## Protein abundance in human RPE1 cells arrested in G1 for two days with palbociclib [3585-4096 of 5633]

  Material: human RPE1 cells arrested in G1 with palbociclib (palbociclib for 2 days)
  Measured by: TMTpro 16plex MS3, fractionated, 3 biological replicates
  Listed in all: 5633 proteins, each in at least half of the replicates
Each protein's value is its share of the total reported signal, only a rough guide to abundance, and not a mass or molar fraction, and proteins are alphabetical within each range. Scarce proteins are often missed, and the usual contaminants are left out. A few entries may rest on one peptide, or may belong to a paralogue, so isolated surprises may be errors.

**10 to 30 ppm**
gene	description
AATF	Protein AATF
ABHD11	sn-1-specific diacylglycerol lipase ABHD11
ABHD12	Lysophosphatidylserine lipase ABHD12
ABRAXAS2	BRISC complex subunit Abraxas 2
ACAD11	Acyl-CoA dehydrogenase family member 11
ACAD8	Isobutyryl-CoA dehydrogenase, mitochondrial
ACSF3	Malonate--CoA ligase ACSF3, mitochondrial
ADAMTS12	A disintegrin and metalloproteinase with thrombospondin motifs 12
AGPAT3	1-acyl-sn-glycerol-3-phosphate acyltransferase gamma
AKAP8L	A-kinase anchor protein 8-like
ALDH5A1	Succinate-semialdehyde dehydrogenase, mitochondrial
ALDH6A1	Methylmalonate-semialdehyde/malonate-semialdehyde dehydrogenase [acylating], mitochondrial
ALG13	UDP-N-acetylglucosamine transferase subunit ALG13
ALKBH6	Probable RNA/DNA demethylase ALKBH6
ANAPC4	Anaphase-promoting complex subunit 4
ANAPC5	Anaphase-promoting complex subunit 5
ANKRD28	Serine/threonine-protein phosphatase 6 regulatory ankyrin repeat subunit A
ANP32E	Acidic leucine-rich nuclear phosphoprotein 32 family member E
ANTXR1	Anthrax toxin receptor 1
APOO	MICOS complex subunit MIC26
ARHGAP10	Rho GTPase-activating protein 10
ARIH2	E3 ubiquitin-protein ligase ARIH2
ARL2BP	ADP-ribosylation factor-like protein 2-binding protein
ARLN	Sarcoplasmic/endoplasmic reticulum calcium ATPase regulator ARLN
ARMC8	Armadillo repeat-containing protein 8
ARPP19	cAMP-regulated phosphoprotein 19
ARSA	Arylsulfatase A
ASB5	Ankyrin repeat and SOCS box protein 5
ATP5F1D	ATP synthase F(1) complex subunit delta, mitochondrial
ATP5MC1	ATP synthase F(0) complex subunit C1, mitochondrial
ATRN	Attractin
BCKDK	Branched-chain alpha-ketoacid dehydrogenase kinase
BET1	BET1 homolog
BLOC1S2	Biogenesis of lysosome-related organelles complex 1 subunit 2
BLOC1S6	Biogenesis of lysosome-related organelles complex 1 subunit 6
BNIP1	Vesicle transport protein SEC20
BPTF	Nucleosome-remodeling factor subunit BPTF
C19orf25	UPF0449 protein C19orf25
C1GALT1C1	C1GALT1-specific chaperone 1
CAMK1	Calcium/calmodulin-dependent protein kinase type 1
CAMKK2	Calcium/calmodulin-dependent protein kinase kinase 2
CAMSAP1	Calmodulin-regulated spectrin-associated protein 1
CAMSAP2	Calmodulin-regulated spectrin-associated protein 2
CANT1	Soluble calcium-activated nucleotidase 1
CARMIL1	F-actin-uncapping protein LRRC16A
CASP1	Caspase-1
CAVIN2	Caveolae-associated protein 2
CBFB	Core-binding factor subunit beta
CCDC43	Coiled-coil domain-containing protein 43
CCDC80	Coiled-coil domain-containing protein 80
CCDC92	Coiled-coil domain-containing protein 92
CCNDBP1	Cyclin-D1-binding protein 1
CCNY	Cyclin-Y
CDC23	Cell division cycle protein 23 homolog
CDC25B	M-phase inducer phosphatase 2
CDC40	Pre-mRNA-processing factor 17
CDK12	Cyclin-dependent kinase 12
CDK9	Cyclin-dependent kinase 9
CDKN2AIP	CDKN2A-interacting protein
CDS2	Phosphatidate cytidylyltransferase 2
CEMIP	Cell migration-inducing and hyaluronan-binding protein
CEP131	Centrosomal protein of 131 kDa
CEP170B	Centrosomal protein of 170 kDa protein B
CERCAM	Inactive glycosyltransferase 25 family member 3
CFAP20	Cilia- and flagella-associated protein 20
CHAMP1	Chromosome alignment-maintaining phosphoprotein 1
CHMP5	Charged multivesicular body protein 5
CIP2A	Protein CIP2A
CISD3	CDGSH iron-sulfur domain-containing protein 3, mitochondrial
CLASRP	CLK4-associating serine/arginine rich protein
CLEC16A	Protein CLEC16A
CMTR1	Cap-specific mRNA (nucleoside-2'-O-)-methyltransferase 1
CNOT11	CCR4-NOT transcription complex subunit 11
CNPY4	Protein canopy homolog 4
CNRIP1	CB1 cannabinoid receptor-interacting protein 1
COG8	Conserved oligomeric Golgi complex subunit 8
COL4A2	Collagen alpha-2(IV) chain
COMMD1	COMM domain-containing protein 1
COPS7A	COP9 signalosome complex subunit 7a
COQ9	Ubiquinone biosynthesis protein COQ9, mitochondrial
COX14	Cytochrome c oxidase assembly protein COX14
COX19	Cytochrome c oxidase assembly protein COX19
COX20	Cytochrome c oxidase assembly protein COX20, mitochondrial
CPEB4	Cytoplasmic polyadenylation element-binding protein 4
CPNE7	Copine-7
CPSF4	Cleavage and polyadenylation specificity factor subunit 4
CRBN	Protein cereblon
CRELD2	Protein disulfide isomerase CRELD2
CSNK1D	Casein kinase I isoform delta
CSNK1G2	Casein kinase I isoform gamma-2
CSTF2T	Cleavage stimulation factor subunit 2 tau variant
CUX1	Homeobox protein cut-like 1
CXorf38	Uncharacterized protein CXorf38
CYP20A1	Cytochrome P450 20A1
DAD1	Dolichyl-diphosphooligosaccharide--protein glycosyltransferase subunit DAD1
DDR2	Discoidin domain-containing receptor 2
DENND10P1	Putative DENN domain-containing protein 10 B
DHFR2	Dihydrofolate reductase 2, mitochondrial
DHRS7	Dehydrogenase/reductase SDR family member 7
DHRSX	Polyprenol dehydrogenase
DHX57	Putative ATP-dependent RNA helicase DHX57
DIAPH2	Protein diaphanous homolog 2
DIP2B	Disco-interacting protein 2 homolog B
DNAAF10	Dynein axonemal assembly factor 10
DNAJB2	DnaJ homolog subfamily B member 2
DNAJC16	DnaJ homolog subfamily C member 16
DNASE2	Deoxyribonuclease-2-alpha
DPM3	Dolichol-phosphate mannosyltransferase subunit 3
EGLN1	Egl nine homolog 1
EHHADH	Peroxisomal bifunctional enzyme
EIF2B5	Translation initiation factor eIF2B subunit epsilon
EIF4ENIF1	Eukaryotic translation initiation factor 4E transporter
ELMOD2	ELMO domain-containing protein 2
ELP3	Elongator complex protein 3
EML1	Echinoderm microtubule-associated protein-like 1
EPB41	Protein 4.1
ERCC1	DNA excision repair protein ERCC-1
ERI1	3'-5' exoribonuclease 1
EXOC6	Exocyst complex component 6
EXOG	Nuclease EXOG, mitochondrial
EXOSC9	Exosome complex component RRP45
FAM20B	Glycosaminoglycan xylosylkinase
FARP1	FERM, ARHGEF and pleckstrin domain-containing protein 1
FARS2	Phenylalanine--tRNA ligase, mitochondrial
FBH1	F-box DNA helicase 1
FBXO30	F-box only protein 30
FBXO7	F-box only protein 7
FDX1	Adrenodoxin, mitochondrial
FKBP7	Peptidyl-prolyl cis-trans isomerase FKBP7
FLAD1	FAD synthase
FLYWCH2	FLYWCH family member 2
FNBP1L	Formin-binding protein 1-like
FNTA	Protein farnesyltransferase/geranylgeranyltransferase type-1 subunit alpha
FRMD6	FERM domain-containing protein 6
FZD2	Frizzled-2
GABPB1	GA-binding protein subunit beta-1
GALK2	N-acetylgalactosamine kinase
GAMT	Guanidinoacetate N-methyltransferase
GATAD2B	Transcriptional repressor p66-beta
GEMIN8	Gem-associated protein 8
GGA2	ADP-ribosylation factor-binding protein GGA2
GID8	Glucose-induced degradation protein 8 homolog
GNB4	Guanine nucleotide-binding protein subunit beta-4
GOLGA1	Golgin subfamily A member 1
GPAT3	Glycerol-3-phosphate acyltransferase 3
GPATCH4	G patch domain-containing protein 4
GPATCH8	G patch domain-containing protein 8
GPKOW	G-patch domain and KOW motifs-containing protein
GPS2	G protein pathway suppressor 2
GRAMD1A	Protein Aster-A
GTF2A1	Transcription initiation factor IIA subunit 1
GTF2B	Transcription initiation factor IIB
GTF2H1	General transcription factor IIH subunit 1
GTF3C2	General transcription factor 3C polypeptide 2
GTF3C3	General transcription factor 3C polypeptide 3
H1-10	Histone H1.10
H2BC26	Histone H2B type 3-B
H3C1	Histone H3.1
HABP4	Intracellular hyaluronan-binding protein 4
HAT1	Histone acetyltransferase type B catalytic subunit
HAX1	HCLS1-associated protein X-1
HDHD2	Haloacid dehalogenase-like hydrolase domain-containing protein 2
HDHD5	Haloacid dehalogenase-like hydrolase domain-containing 5
HEATR5A	HEAT repeat-containing protein 5A
HEG1	Protein HEG homolog 1
HERC6	Probable E3 ubiquitin-protein ligase HERC6
HLA-E	HLA class I histocompatibility antigen, alpha chain E
HS1BP3	HCLS1-binding protein 3
HSDL1	Inactive hydroxysteroid dehydrogenase-like protein 1
HYCC1	Hyccin
ICMT	Protein-S-isoprenylcysteine O-methyltransferase
IMP3	U3 small nucleolar ribonucleoprotein protein IMP3
IMP4	U3 small nucleolar ribonucleoprotein protein IMP4
INTS1	Integrator complex subunit 1
INTS6L	Integrator complex subunit 6-like
IRAK4	Interleukin-1 receptor-associated kinase 4
ITGA4	Integrin alpha-4
ITPK1	Inositol-tetrakisphosphate 1-kinase
ITPR2	Inositol 1,4,5-trisphosphate-gated calcium channel ITPR2
ITSN2	Intersectin-2
KATNAL1	Katanin p60 ATPase-containing subunit A-like 1
KCMF1	E3 ubiquitin-protein ligase KCMF1
KDM3B	Lysine-specific demethylase 3B
KDSR	3-ketodihydrosphingosine reductase
KEAP1	Kelch-like ECH-associated protein 1
KIAA2013	Uncharacterized protein KIAA2013
KIDINS220	Kinase D-interacting substrate of 220 kDa
KIF13A	Kinesin-like protein KIF13A
KLHL5	Kelch-like protein 5
KNTC1	Kinetochore-associated protein 1
KRI1	Protein KRI1 homolog
LARP6	La-related protein 6
LYN	Tyrosine-protein kinase Lyn
MAD1L1	Mitotic spindle assembly checkpoint protein MAD1
MAPK9	Mitogen-activated protein kinase 9
MAPKAPK5	MAP kinase-activated protein kinase 5
MCUB	Calcium uniporter regulatory subunit MCUb, mitochondrial
MECP2	Methyl-CpG-binding protein 2
MED18	Mediator of RNA polymerase II transcription subunit 18
MEPCE	7SK snRNA methylphosphate capping enzyme
MFSD10	Major facilitator superfamily domain-containing protein 10
MLH1	DNA mismatch repair protein Mlh1
MLLT1	Protein ENL
MNAT1	CDK-activating kinase assembly factor MAT1
MOCS2	Molybdopterin synthase catalytic subunit
MOCS3	Adenylyltransferase and sulfurtransferase MOCS3
MPHOSPH6	M-phase phosphoprotein 6
MRPL32	Large ribosomal subunit protein bL32m
MRPL55	Large ribosomal subunit protein mL55
MRPS14	Small ribosomal subunit protein uS14m
MRPS18C	Small ribosomal subunit protein bS18m
MRPS25	Small ribosomal subunit protein mS25
MTIF2	Translation initiation factor IF-2, mitochondrial
MTIF3	Translation initiation factor IF-3, mitochondrial
MTMR1	Phosphatidylinositol-3-phosphate phosphatase MTMR1
MTPAP	Poly(A) RNA polymerase, mitochondrial
MTPN	Myotrophin
MYADM	Myeloid-associated differentiation marker
MYH11	Myosin-11
NBN	Nibrin
NCAPD2	Condensin complex subunit 1
NCAPG	Condensin complex subunit 3
NCBP3	Nuclear cap-binding protein subunit 3
NDUFAB1	Acyl carrier protein, mitochondrial
NDUFB7	NADH dehydrogenase [ubiquinone] 1 beta subcomplex subunit 7
NDUFS8	NADH dehydrogenase [ubiquinone] iron-sulfur protein 8, mitochondrial
NELFB	Negative elongation factor B
NFXL1	NF-X1-type zinc finger protein NFXL1
NHSL3	NHS-like protein 3
NIBAN1	Protein Niban 1
NME7	Nucleoside diphosphate kinase homolog 7
NRP1	Neuropilin-1
NT5C3B	7-methylguanosine phosphate-specific 5'-nucleotidase
NUDT12	NAD-capped RNA hydrolase NUDT12
ORC3	Origin recognition complex subunit 3
ORC4	Origin recognition complex subunit 4
ORMDL3	ORM1-like protein 3
OTUD6B	Deubiquitinase OTUD6B
P3H2	Prolyl 3-hydroxylase 2
PARP9	Protein mono-ADP-ribosyltransferase PARP9
PATL1	Protein PAT1 homolog 1
PCNT	Pericentrin
PDCL	Phosducin-like protein
PDCL3	Phosducin-like protein 3
PDE5A	cGMP-specific 3',5'-cyclic phosphodiesterase
PEAK1	Inactive tyrosine-protein kinase PEAK1
PFDN4	Prefoldin subunit 4
PHC2	Polyhomeotic-like protein 2
PIEZO1	Piezo-type mechanosensitive ion channel component 1
PIK3R2	Phosphatidylinositol 3-kinase regulatory subunit beta
PIPSL	Putative PIP5K1A and PSMD4-like protein
PITPNM1	Membrane-associated phosphatidylinositol transfer protein 1
PLAU	Urokinase-type plasminogen activator
PLEKHF2	Pleckstrin homology domain-containing family F member 2
PM20D2	Xaa-Arg dipeptidase
PNO1	RNA-binding protein PNO1
POGLUT2	Protein O-glucosyltransferase 2
POLE3	DNA polymerase epsilon subunit 3
POLR2I	DNA-directed RNA polymerase II subunit RPB9
POM121C	Nuclear envelope pore membrane protein POM 121C
POMGNT1	Protein O-linked-mannose beta-1,2-N-acetylglucosaminyltransferase 1
PPOX	Protoporphyrinogen oxidase
PPP2R5E	Serine/threonine-protein phosphatase 2A 56 kDa regulatory subunit epsilon isoform
PPP4C	Serine/threonine-protein phosphatase 4 catalytic subunit
PPP4R2	Serine/threonine-protein phosphatase 4 regulatory subunit 2
PPP6R2	Serine/threonine-protein phosphatase 6 regulatory subunit 2
PRKACB	cAMP-dependent protein kinase catalytic subunit beta
PRPF38B	Pre-mRNA-splicing factor 38B
PRPSAP1	Phosphoribosyl pyrophosphate synthase-associated protein 1
PTEN	Phosphatidylinositol 3,4,5-trisphosphate 3-phosphatase and dual-specificity protein phosphatase PTEN
PTGR2	Prostaglandin reductase 2
PUS1	Pseudouridylate synthase 1 homolog
QSOX1	Sulfhydryl oxidase 1
QSOX2	Sulfhydryl oxidase 2
QTRT1	Queuine tRNA-ribosyltransferase catalytic subunit 1
RAB12	Ras-related protein Rab-12
RAB29	Ras-related protein Rab-7L1
RAB43	Ras-related protein Rab-43
RABGAP1L	Rab GTPase-activating protein 1-like
RABGEF1	Rab5 GDP/GTP exchange factor
RARS2	Probable arginine--tRNA ligase, mitochondrial
RBFOX2	RNA binding protein fox-1 homolog 2
RBM33	RNA-binding protein 33
RBM42	RNA-binding protein 42
RCOR1	REST corepressor 1
RETREG3	Reticulophagy regulator 3
REXO4	RNA exonuclease 4
RIMOC1	RAB7A-interacting MON1-CCZ1 complex subunit 1
RMDN2	Regulator of microtubule dynamics protein 2
RNASEH2A	Ribonuclease H2 subunit A
RNF14	E3 ubiquitin-protein ligase RNF14
RNF40	E3 ubiquitin-protein ligase BRE1B
RPP25L	Ribonuclease P protein subunit p25-like protein
RPS29	Small ribosomal subunit protein uS14
RPTOR	Regulatory-associated protein of mTOR
RRM2	Ribonucleoside-diphosphate reductase subunit M2
RRP36	Ribosomal RNA processing protein 36 homolog
RRP9	U3 small nucleolar RNA-interacting protein 2
RTL8C	Retrotransposon Gag-like protein 8C
SAMD4B	Protein Smaug homolog 2
SCD5	Stearoyl-CoA desaturase 5
SDSL	Serine dehydratase-like
SEMA3C	Semaphorin-3C
SGTB	Small glutamine-rich tetratricopeptide repeat-containing protein beta
SHARPIN	Sharpin
SHMT1	Serine hydroxymethyltransferase, cytosolic
SLAIN1	SLAIN motif-containing protein 1
SLAIN2	SLAIN motif-containing protein 2
SLC16A2	Monocarboxylate transporter 8
SLC20A1	Sodium-dependent phosphate transporter 1
SLC27A1	Long-chain fatty acid transport protein 1
SLC31A1	High affinity copper uptake protein 1
SLC35A4	SLC35A4 upstream open reading frame protein
SLC9A1	Sodium/hydrogen exchanger 1
SLC9A7	Sodium/hydrogen exchanger 7
SLMAP	Sarcolemmal membrane-associated protein
SLX9	Ribosome biogenesis protein SLX9 homolog
SMARCD2	SWI/SNF-related matrix-associated actin-dependent regulator of chromatin subfamily D member 2
SMARCE1	SWI/SNF-related matrix-associated actin-dependent regulator of chromatin subfamily E member 1
SMG8	Nonsense-mediated mRNA decay factor SMG8
SMG9	Nonsense-mediated mRNA decay factor SMG9
SMPD4	Sphingomyelin phosphodiesterase 4
SMYD2	N-lysine methyltransferase SMYD2
SMYD5	Protein-lysine N-trimethyltransferase SMYD5
SNX18	Sorting nexin-18
SPTBN2	Spectrin beta chain, non-erythrocytic 2
SPTLC2	Serine palmitoyltransferase 2
SRGAP2	SLIT-ROBO Rho GTPase-activating protein 2
STAG1	Cohesin subunit SA-1
STARD7	StAR-related lipid transfer protein 7, mitochondrial
STC2	Stanniocalcin-2
STOM	Stomatin
STRIP1	Striatin-interacting protein 1
SUMO1	Small ubiquitin-related modifier 1
SURF6	Surfeit locus protein 6
SYDE1	Rho GTPase-activating protein SYDE1
SYVN1	E3 ubiquitin-protein ligase synoviolin
TAB1	TGF-beta-activated kinase 1 and MAP3K7-binding protein 1
TACC2	Transforming acidic coiled-coil-containing protein 2
TASOR	Protein TASOR
TBC1D10A	TBC1 domain family member 10A
TBC1D24	TBC1 domain family member 24
TCEAL5	Transcription elongation factor A protein-like 5
TCP11L1	T-complex protein 11-like protein 1
TEX264	Testis-expressed protein 264
TFIP11	Tuftelin-interacting protein 11
TGFB2	Transforming growth factor beta-2 proprotein
TGFBI	Transforming growth factor-beta-induced protein ig-h3
TGFBRAP1	Transforming growth factor-beta receptor-associated protein 1
THBS3	Thrombospondin-3
THOC1	THO complex subunit 1
THOC6	THO complex subunit 6
TIMM23	Mitochondrial import inner membrane translocase subunit Tim23
TIMM9	Mitochondrial import inner membrane translocase subunit Tim9
TJAP1	Tight junction-associated protein 1
TMA16	Translation machinery-associated protein 16
TMCO1	Calcium load-activated calcium channel
TMEM106B	Transmembrane protein 106B
TMEM160	Transmembrane protein 160
TMEM167A	Protein kish-A
TMOD2	Tropomodulin-2
TNFRSF12A	Tumor necrosis factor receptor superfamily member 12A
TOP3B	DNA topoisomerase 3-beta-1
TOX3	TOX high mobility group box family member 3
TRAPPC5	Trafficking protein particle complex subunit 5
TREX1	Three-prime repair exonuclease 1
TRMT61A	tRNA (adenine(58)-N(1))-methyltransferase catalytic subunit TRMT61A
TSPAN4	Tetraspanin-4
TSR2	Pre-rRNA-processing protein TSR2 homolog
TSSC4	U5 small nuclear ribonucleoprotein TSSC4
TTC19	Tetratricopeptide repeat protein 19, mitochondrial
TTC39C	Tetratricopeptide repeat protein 39C
TVP23C	Golgi apparatus membrane protein TVP23 homolog C
UBE2A	Ubiquitin-conjugating enzyme E2 A
UBR1	E3 ubiquitin-protein ligase UBR1
UBXN7	UBX domain-containing protein 7
UFSP2	Ufm1-specific protease 2
UGGT2	UDP-glucose:glycoprotein glucosyltransferase 2
UNK	RING finger protein unkempt homolog
UQCRHL	Cytochrome b-c1 complex subunit 6-like, mitochondrial
USP13	Ubiquitin carboxyl-terminal hydrolase 13
USP25	Ubiquitin carboxyl-terminal hydrolase 25
UTP3	Something about silencing protein 10
VPS13D	Intermembrane lipid transfer protein VPS13D
VPS26B	Vacuolar protein sorting-associated protein 26B
VPS26C	Vacuolar protein sorting-associated protein 26C
VPS41	Vacuolar protein sorting-associated protein 41 homolog
VPS8	Vacuolar protein sorting-associated protein 8 homolog
WDR45B	WD repeat domain phosphoinositide-interacting protein 3
XBP1	X-box-binding protein 1
XRCC4	DNA repair protein XRCC4
YIPF3	Protein YIPF3
YME1L1	ATP-dependent zinc metalloprotease YME1L1
YY2	Transcription factor YY2
ZBTB7A	Zinc finger and BTB domain-containing protein 7A
ZC3H13	Zinc finger CCCH domain-containing protein 13
ZC3H4	Zinc finger CCCH domain-containing protein 4
ZC3HC1	Zinc finger C3HC-type protein 1
ZFAND6	AN1-type zinc finger protein 6
ZNF346	Zinc finger protein 346
ZNF384	Zinc finger protein 384
ZNF800	Zinc finger protein 800
ZSWIM8	Zinc finger SWIM domain-containing protein 8

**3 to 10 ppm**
symbol	description
ABT1	Activator of basal transcription 1
AKAP17A	A-kinase anchor protein 17A
ALKBH5	RNA demethylase ALKBH5
AP3M2	AP-3 complex subunit mu-2
ARAP1	Arf-GAP with Rho-GAP domain, ANK repeat and PH domain-containing protein 1
ARL4C	ADP-ribosylation factor-like protein 4C
ARPIN	Arpin
ATG9A	Autophagy-related protein 9A
ATP6V0A2	V-type proton ATPase 116 kDa subunit a 2
BPGM	Bisphosphoglycerate mutase
BRAF	Serine/threonine-protein kinase B-raf
C6orf89	Bombesin receptor-activated protein C6orf89
CASP2	Caspase-2
CHD1	Chromodomain-helicase-DNA-binding protein 1
CHTOP	Chromatin target of PRMT1 protein
CLCN3	H(+)/Cl(-) exchange transporter 3
COL4A1	Collagen alpha-1(IV) chain
COX7A2L	Cytochrome c oxidase subunit 7A2-like, mitochondrial
CRIP2	Cysteine-rich protein 2
CTIF	CBP80/20-dependent translation initiation factor
DBT	Lipoamide acyltransferase component of branched-chain alpha-keto acid dehydrogenase complex, mitochondrial
DCP1B	mRNA-decapping enzyme 1B
DDI2	Protein DDI1 homolog 2
DDX19B	ATP-dependent RNA helicase DDX19B
DDX28	Probable ATP-dependent RNA helicase DDX28
DGLUCY	D-glutamate cyclase, mitochondrial
DHRS9	Dehydrogenase/reductase SDR family member 9
DNAH5	Dynein axonemal heavy chain 5
DUS2	tRNA-dihydrouridine(20) synthase [NAD(P)+]-like
EEFSEC	Selenocysteine-specific elongation factor
ELOVL1	Very long chain fatty acid elongase 1
ERBB2	Receptor tyrosine-protein kinase erbB-2
GATAD2A	Transcriptional repressor p66-alpha
GCDH	Glutaryl-CoA dehydrogenase, mitochondrial
GCFC2	Intron Large complex component GCFC2
GLUL	Glutamine synthetase
GLYR1	Cytokine-like nuclear factor N-PAC
GM2A	Ganglioside GM2 activator
GPHN	Gephyrin
GRAMD1C	Protein Aster-C
HARS2	Histidine--tRNA ligase, mitochondrial
HSD17B7	3-keto-steroid reductase/17-beta-hydroxysteroid dehydrogenase 7
IMPACT	Protein IMPACT
INTS11	Integrator complex subunit 11
KLHL22	Kelch-like protein 22
LDAH	Lipid droplet-associated hydrolase
LPCAT3	Lysophospholipid acyltransferase 5
MAK16	Protein MAK16 homolog
MED16	Mediator of RNA polymerase II transcription subunit 16
METTL5	rRNA N(6)-adenosine-methyltransferase METTL5
MGAT2	Alpha-1,6-mannosyl-glycoprotein 2-beta-N-acetylglucosaminyltransferase
MICOS13	MICOS complex subunit MIC13
MIOS	GATOR2 complex protein MIOS
MIX23	Protein MIX23
MRPS21	Small ribosomal subunit protein bS21m
NCBP2	Nuclear cap-binding protein subunit 2
NCS1	Neuronal calcium sensor 1
NME4	Nucleoside diphosphate kinase, mitochondrial
OSBPL11	Oxysterol-binding protein-related protein 11
OTUD7B	OTU domain-containing protein 7B
PAF1	RNA polymerase II-associated factor 1 homolog
PDE4DIP	Myomegalin
PDZD11	PDZ domain-containing protein 11
PHF2	Lysine-specific demethylase PHF2
PLA2G4B	Cytosolic phospholipase A2 beta
PLEKHA2	Pleckstrin homology domain-containing family A member 2
PLXNA1	Plexin-A1
POLR1B	DNA-directed RNA polymerase I subunit RPA2
PPL	Periplakin
PPP2R1B	Serine/threonine-protein phosphatase 2A 65 kDa regulatory subunit A beta isoform
PPWD1	Peptidylprolyl isomerase domain and WD repeat-containing protein 1
PSMG1	Proteasome assembly chaperone 1
QTRT2	Queuine tRNA-ribosyltransferase accessory subunit 2
RAB31	Ras-related protein Rab-31
RABGGTB	Geranylgeranyl transferase type-2 subunit beta
RB1CC1	RB1-inducible coiled-coil protein 1
RHOA	Transforming protein RhoA
RPL37	Large ribosomal subunit protein eL37
RWDD1	RWD domain-containing protein 1
SBF1	Myotubularin-related protein 5
SCAMP4	Secretory carrier-associated membrane protein 4
SCARB1	Scavenger receptor class B member 1
SELENOH	Selenoprotein H
SLC30A7	Zinc transporter 7
SLC7A11	Cystine/glutamate transporter
SNRNP27	U4/U6.U5 small nuclear ribonucleoprotein 27 kDa protein
SPOCK1	Testican-1
SQLE	Squalene monooxygenase
SSH3	Protein phosphatase Slingshot homolog 3
TLK2	Serine/threonine-protein kinase tousled-like 2
TMEM181	Transmembrane protein 181
TMUB1	Transmembrane and ubiquitin-like domain-containing protein 1
TPRKB	EKC/KEOPS complex subunit TPRKB
TRAF2	TNF receptor-associated factor 2
TRIM26	Tripartite motif-containing protein 26
TRIM3	Tripartite motif-containing protein 3
TUT7	Terminal uridylyltransferase 7
UBA7	Ubiquitin-like modifier-activating enzyme 7
UBE2L6	Ubiquitin/ISG15-conjugating enzyme E2 L6
UBR3	E3 ubiquitin-protein ligase UBR3
UQCC2	Ubiquinol-cytochrome c reductase complex assembly factor 2
VAMP2	Vesicle-associated membrane protein 2
VPS37B	Vacuolar protein sorting-associated protein 37B
VWA3B	von Willebrand factor A domain-containing protein 3B
WASHC3	WASH complex subunit 3
WDR74	WD repeat-containing protein 74
ZDHHC5	Palmitoyltransferase ZDHHC5
ZFAND1	AN1-type zinc finger protein 1
ZNF787	Zinc finger protein 787